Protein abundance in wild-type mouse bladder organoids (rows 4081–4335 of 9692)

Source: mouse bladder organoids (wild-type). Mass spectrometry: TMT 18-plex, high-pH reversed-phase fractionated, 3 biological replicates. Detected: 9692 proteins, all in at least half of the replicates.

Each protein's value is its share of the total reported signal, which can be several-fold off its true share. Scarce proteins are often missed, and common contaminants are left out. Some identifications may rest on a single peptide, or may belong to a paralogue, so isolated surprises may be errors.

| rank | gene name | abundance (ppm) |
| --- | --- | --- |
| 4081 | Pnisr | 33 |
| 4082 | Bcs1l | 33 |
| 4083 | Gstm5 | 33 |
| 4084 | Chek2 | 33 |
| 4085 | Met | 33 |
| 4086 | Trmt112 | 33 |
| 4087 | Golph3l | 33 |
| 4088 | Pbxip1 | 33 |
| 4089 | Ergic2 | 33 |
| 4090 | Nudt16l1 | 33 |
| 4091 | Nek1 | 33 |
| 4092 | Arid5b | 33 |
| 4093 | Dis3l | 33 |
| 4094 | Plk1 | 33 |
| 4095 | Hs1bp3 | 33 |
| 4096 | Atp5mpl | 33 |
| 4097 | Odr4 | 33 |
| 4098 | Psmf1 | 33 |
| 4099 | Fkbpl | 33 |
| 4100 | Pwp1 | 33 |
| 4101 | Slc25a17 | 33 |
| 4102 | Bckdha | 33 |
| 4103 | Aatf | 33 |
| 4104 | Cyb5r4 | 33 |
| 4105 | Niban1 | 33 |
| 4106 | Tnrc6a | 33 |
| 4107 | Utp3 | 33 |
| 4108 | Snrpg | 33 |
| 4109 | Vps41 | 33 |
| 4110 | Pwp2 | 33 |
| 4111 | Isy1 | 33 |
| 4112 | Echdc3 | 33 |
| 4113 | Prkd2 | 33 |
| 4114 | Setd1a | 33 |
| 4115 | Pnpo | 33 |
| 4116 | Hdac2 | 33 |
| 4117 | Vps37a | 33 |
| 4118 | Mrpl57 | 33 |
| 4119 | Epm2aip1 | 33 |
| 4120 | Med8 | 33 |
| 4121 | Nubp2 | 33 |
| 4122 | Sash1 | 33 |
| 4123 | Lamb2 | 33 |
| 4124 | Gtf2a2 | 33 |
| 4125 | Arpp19 | 33 |
| 4126 | Ttf1 | 33 |
| 4127 | Taf4 | 33 |
| 4128 | Igfbp7 | 33 |
| 4129 | Bcap29 | 32 |
| 4130 | Leng8 | 32 |
| 4131 | Pdzd11 | 32 |
| 4132 | Txnl4a | 32 |
| 4133 | Ift80 | 32 |
| 4134 | Ppfia3 | 32 |
| 4135 | Prorsd1 | 32 |
| 4136 | Kat6a | 32 |
| 4137 | Pon2 | 32 |
| 4138 | Wipi2 | 32 |
| 4139 | Dapk3 | 32 |
| 4140 | Nucks1 | 32 |
| 4141 | Melk | 32 |
| 4142 | Orc2 | 32 |
| 4143 | Akap1 | 32 |
| 4144 | Stx4 | 32 |
| 4145 | Thoc7 | 32 |
| 4146 | Limk2 | 32 |
| 4147 | Cdc42ep1 | 32 |
| 4148 | Ubl5 | 32 |
| 4149 | Acot2 | 32 |
| 4150 | Ankrd13c | 32 |
| 4151 | Erlec1 | 32 |
| 4152 | Kdm6a | 32 |
| 4153 | Kyat3 | 32 |
| 4154 | Rnps1 | 32 |
| 4155 | Dpf2 | 32 |
| 4156 | Vps54 | 32 |
| 4157 | Neo1 | 32 |
| 4158 | Oxsm | 32 |
| 4159 | St14 | 32 |
| 4160 | Ripk2 | 32 |
| 4161 | Trp53i11 | 32 |
| 4162 | Tecpr1 | 32 |
| 4163 | Zc3h7a | 32 |
| 4164 | Lmf2 | 32 |
| 4165 | Pam16 | 32 |
| 4166 | Fam107b | 32 |
| 4167 | Mtmr9 | 32 |
| 4168 | Fer1l4 | 32 |
| 4169 | Trappc4 | 32 |
| 4170 | Stk24 | 32 |
| 4171 | Fem1b | 32 |
| 4172 | Eri1 | 32 |
| 4173 | Ube2e1 | 32 |
| 4174 | Ranbp10 | 32 |
| 4175 | Bcat2 | 32 |
| 4176 | Spty2d1 | 32 |
| 4177 | Epcam | 32 |
| 4178 | Usp16 | 32 |
| 4179 | Mrps18b | 32 |
| 4180 | Rprd1a | 32 |
| 4181 | Srek1 | 32 |
| 4182 | Poll | 32 |
| 4183 | Agk | 32 |
| 4184 | Ppig | 32 |
| 4185 | Mthfsd | 32 |
| 4186 | Nav2 | 32 |
| 4187 | Rfx1 | 32 |
| 4188 | Mrpl16 | 32 |
| 4189 | Usp33 | 31 |
| 4190 | Wdr35 | 31 |
| 4191 | Bcas3 | 31 |
| 4192 | Orc4 | 31 |
| 4193 | Otulin | 31 |
| 4194 | Tp53bp2 | 31 |
| 4195 | Ocrl | 31 |
| 4196 | Eipr1 | 31 |
| 4197 | Ralgapa2 | 31 |
| 4198 | Pomp | 31 |
| 4199 | Sin3b | 31 |
| 4200 | Jmjd6 | 31 |
| 4201 | Angel2 | 31 |
| 4202 | Q80WR5 | 31 |
| 4203 | Uimc1 | 31 |
| 4204 | Acp2 | 31 |
| 4205 | D8Ertd738e | 31 |
| 4206 | Trmt10c | 31 |
| 4207 | Ppp1r12c | 31 |
| 4208 | Gng12 | 31 |
| 4209 | Fbxo22 | 31 |
| 4210 | Tmed8 | 31 |
| 4211 | Zfp36l2 | 31 |
| 4212 | Vps37b | 31 |
| 4213 | Gtf2h4 | 31 |
| 4214 | Rpusd2 | 31 |
| 4215 | Rps29 | 31 |
| 4216 | Ell | 31 |
| 4217 | Itpkc | 31 |
| 4218 | Brcc3 | 31 |
| 4219 | Mrpl14 | 31 |
| 4220 | Dop1a | 31 |
| 4221 | Cd276 | 31 |
| 4222 | Akt2 | 31 |
| 4223 | Rpa3 | 31 |
| 4224 | Clp1 | 31 |
| 4225 | Phf20l1 | 31 |
| 4226 | Qsox2 | 31 |
| 4227 | Ubr7 | 31 |
| 4228 | Trpv4 | 31 |
| 4229 | Luc7l | 31 |
| 4230 | Dhrs3 | 31 |
| 4231 | Gpx8 | 31 |
| 4232 | Armc6 | 31 |
| 4233 | Fyttd1 | 31 |
| 4234 | Tusc3 | 31 |
| 4235 | Hyi | 31 |
| 4236 | Mtnd4 | 31 |
| 4237 | Haus4 | 31 |
| 4238 | Gins4 | 31 |
| 4239 | Cyhr1 | 31 |
| 4240 | Cd2bp2 | 31 |
| 4241 | Ndufaf1 | 31 |
| 4242 | Smad2 | 31 |
| 4243 | Cnot11 | 31 |
| 4244 | Ethe1 | 31 |
| 4245 | Nfat5 | 31 |
| 4246 | Stx11 | 31 |
| 4247 | Mrpl18 | 31 |
| 4248 | Farp1 | 31 |
| 4249 | Als2 | 31 |
| 4250 | Nfx1 | 31 |
| 4251 | Ptpn3 | 31 |
| 4252 | Rab38 | 31 |
| 4253 | Trpm4 | 31 |
| 4254 | Oxnad1 | 30 |
| 4255 | Recql | 30 |
| 4256 | Ogfod1 | 30 |
| 4257 | Wdr75 | 30 |
| 4258 | Osbpl2 | 30 |
| 4259 | Nagk | 30 |
| 4260 | Celsr1 | 30 |
| 4261 | Ttc12 | 30 |
| 4262 | Mcat | 30 |
| 4263 | Duox1 | 30 |
| 4264 | Bud31 | 30 |
| 4265 | Exosc7 | 30 |
| 4266 | Mysm1 | 30 |
| 4267 | Pik3r1 | 30 |
| 4268 | Zfhx3 | 30 |
| 4269 | Snrpe | 30 |
| 4270 | Macc1 | 30 |
| 4271 | Fhip1a | 30 |
| 4272 | Pea15 | 30 |
| 4273 | Sirt2 | 30 |
| 4274 | Tsen34 | 30 |
| 4275 | Tjp3 | 30 |
| 4276 | Syvn1 | 30 |
| 4277 | Galnt6 | 30 |
| 4278 | Rmc1 | 30 |
| 4279 | Tbc1d22b | 30 |
| 4280 | Tap2 | 30 |
| 4281 | Mapre2 | 30 |
| 4282 | Tor1a | 30 |
| 4283 | Myl10 | 30 |
| 4284 | Amfr | 30 |
| 4285 | Mtif3 | 30 |
| 4286 | Vav3 | 30 |
| 4287 | Notch2 | 30 |
| 4288 | Rab15 | 30 |
| 4289 | Tmem209 | 30 |
| 4290 | Kdm4b | 30 |
| 4291 | Polr2d | 30 |
| 4292 | Dusp9 | 30 |
| 4293 | Gsta3 | 30 |
| 4294 | Padi3 | 30 |
| 4295 | Fadd | 30 |
| 4296 | Ythdc1 | 30 |
| 4297 | Chd9 | 30 |
| 4298 | Cirbp | 30 |
| 4299 | Brix1 | 30 |
| 4300 | Plgrkt | 30 |
| 4301 | Slc16a1 | 30 |
| 4302 | Pigu | 30 |
| 4303 | Ncoa3 | 30 |
| 4304 | Lgals7 | 30 |
| 4305 | Cfap36 | 30 |
| 4306 | Gdpd1 | 30 |
| 4307 | Sf3b4 | 30 |
| 4308 | Braf | 30 |
| 4309 | Nptn | 30 |
| 4310 | Txndc12 | 30 |
| 4311 | Ttc21b | 30 |
| 4312 | Ssna1 | 30 |
| 4313 | Syngr2 | 30 |
| 4314 | Decr2 | 30 |
| 4315 | Rbm33 | 30 |
| 4316 | Cln5 | 30 |
| 4317 | Derl1 | 30 |
| 4318 | Fhdc1 | 30 |
| 4319 | Katnb1 | 30 |
| 4320 | Prc1 | 30 |
| 4321 | Bcl10 | 30 |
| 4322 | Kat7 | 30 |
| 4323 | Emc10 | 30 |
| 4324 | Polk | 30 |
| 4325 | Nol11 | 30 |
| 4326 | Rflnb | 29 |
| 4327 | Ei24 | 29 |
| 4328 | Calcoco1 | 29 |
| 4329 | Dph5 | 29 |
| 4330 | Med20 | 29 |
| 4331 | Dnajc17 | 29 |
| 4332 | Aasdhppt | 29 |
| 4333 | Tsc2 | 29 |
| 4334 | Mtch1 | 29 |
| 4335 | Dnajc16 | 29 |